Title: fat1a (Protocadherin Fat 1a isoform X5) in Danio rerio

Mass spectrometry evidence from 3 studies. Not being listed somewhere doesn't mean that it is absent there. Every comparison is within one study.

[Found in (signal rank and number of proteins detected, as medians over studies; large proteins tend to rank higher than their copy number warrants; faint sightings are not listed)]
* embryo	no. 590 of 7700 (1 study)
* PAC2 cells	no. 2900 of 6400 (1 study)
* larval trunk	no. 3100 of 6800 (1 study)